== Kinases captured by the XO44 probe from human MV4-11 leukemia cells ==

MV4-11 is a human acute myeloid leukemia cell line of myelomonocytic origin. XO44 is a broad-spectrum kinase probe built on a promiscuous kinase-binding scaffold. It covalently labels a conserved lysine in the ATP pocket and carries an alkyne handle. After labelling living cells, the lysate is clicked to biotin-azide, and tagged proteins are pulled down on streptavidin beads; cells treated with vehicle and no probe serve as the background control.

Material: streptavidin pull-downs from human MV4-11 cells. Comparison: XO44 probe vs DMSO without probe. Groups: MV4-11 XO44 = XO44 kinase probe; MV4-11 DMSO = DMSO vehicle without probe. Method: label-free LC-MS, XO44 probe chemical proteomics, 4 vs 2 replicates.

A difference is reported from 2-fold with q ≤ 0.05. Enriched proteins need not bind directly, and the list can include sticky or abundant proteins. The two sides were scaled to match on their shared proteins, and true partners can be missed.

Of 126 proteins compared, 50 were enriched.

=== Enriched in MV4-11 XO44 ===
* CDK6 Cyclin-dependent kinase 6 | 3100×, 4/4 agree
* LYN Tyrosine-protein kinase Lyn | 560×, 4/4 agree
* SYK Tyrosine-protein kinase SYK | 340×, 4/4 agree
* STK26 Serine/threonine-protein kinase 26 | 290×, 4/4 agree
* RPS6KA5 Ribosomal protein S6 kinase alpha-5 | 150×, 4/4 agree
* BTK Tyrosine-protein kinase BTK | 130×, 4/4 agree
* CDK1 Cyclin-dependent kinase 1 | 84×, 4/4 agree
* AURKB Aurora kinase B | 81×, 4/4 agree
* PAK2 Serine/threonine-protein kinase PAK 2 | 69×, 4/4 agree
* MAP2K2 Dual specificity mitogen-activated protein kinase kinase 2 | 64×, 4/4 agree
* CSK Tyrosine-protein kinase CSK | 55×, 4/4 agree
* CDK2 Cyclin-dependent kinase 2 | 50×, 4/4 agree
* STK4 Serine/threonine-protein kinase 4 | 45×, 4/4 agree
* RPS6KA1 Ribosomal protein S6 kinase alpha-1 | 36×, 4/4 agree
* HCK Tyrosine-protein kinase HCK | 25×, 4/4 agree
* SLC16A3 Monocarboxylate transporter 4 | 24×, 4/4 agree
* NEK9 Serine/threonine-protein kinase Nek9 | 22×, 4/4 agree
* PTK2B Protein-tyrosine kinase 2-beta | 18×, 4/4 agree
* RPS6KA3 Ribosomal protein S6 kinase alpha-3 | 17×, 4/4 agree
* HNRNPUL1 Heterogeneous nuclear ribonucleoprotein U-like protein 1 | 14×, 4/4 agree
* CES1 Liver carboxylesterase 1 | 13×, 4/4 agree
* HSD17B12 Very-long-chain 3-oxoacyl-CoA reductase | 7.7×, 4/4 agree
* STK11 Serine/threonine-protein kinase STK11 | 5.9×, 4/4 agree
* MAPK1 Mitogen-activated protein kinase 1 | 5×, 4/4 agree
* SEC23IP SEC23-interacting protein | 4.9×, 4/4 agree
* FUBP1 Far upstream element-binding protein 1 | 3.7×, 4/4 agree

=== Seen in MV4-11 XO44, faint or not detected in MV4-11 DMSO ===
* CDK5 Cyclin-dependent kinase 5 | 4/4 replicates
* CDK4 Cyclin-dependent kinase 4 | 4/4 replicates
* STK24 Serine/threonine-protein kinase 24 | 4/4 replicates
* IRAK4 Interleukin-1 receptor-associated kinase 4 | 4/4 replicates
* STK3 Serine/threonine-protein kinase 3 | 4/4 replicates
* MAST3 Microtubule-associated serine/threonine-protein kinase 3 | 4/4 replicates
* AKT2 RAC-beta serine/threonine-protein kinase | 4/4 replicates
* FER Tyrosine-protein kinase Fer | 4/4 replicates
* RPS6KA4 Ribosomal protein S6 kinase alpha-4 | 4/4 replicates
* CDK9 Cyclin-dependent kinase 9 | 4/4 replicates
* CDK13 Cyclin-dependent kinase 13 | 4/4 replicates
* TM9SF4 Transmembrane 9 superfamily member 4 | 4/4 replicates
* IRAK1 Interleukin-1 receptor-associated kinase 1 | 4/4 replicates
* TBK1 Serine/threonine-protein kinase TBK1 | 4/4 replicates
* MAP3K4 Mitogen-activated protein kinase kinase kinase 4 | 4/4 replicates
* STK10 Serine/threonine-protein kinase 10 | 4/4 replicates
* ZGPAT Zinc finger CCCH-type with G patch domain-containing protein | 4/4 replicates
* CDK11B Cyclin-dependent kinase 11B | 4/4 replicates
* HNRNPDL Heterogeneous nuclear ribonucleoprotein D-like | 4/4 replicates
* CES3 Carboxylesterase 3 | 4/4 replicates
* PAK1 Serine/threonine-protein kinase PAK 1 | 4/4 replicates
* FES Tyrosine-protein kinase Fes/Fps | 4/4 replicates
* GSK3B Glycogen synthase kinase-3 beta | 4/4 replicates
* SORD Sorbitol dehydrogenase | 4/4 replicates

Alongside cell-cycle kinases such as CDK1, CDK2, CDK4, CDK6 and Aurora B, the enriched set includes tyrosine kinases typical of blood cells, namely LYN, SYK, BTK and HCK, as well as the interleukin-1 signalling kinases IRAK1 and IRAK4. Several non-kinases are also enriched, including the carboxylesterases CES1 and CES3 and the lactate transporter MCT4 (SLC16A3). These are most likely off-target labelling by the reactive probe and should not be read as kinase activity.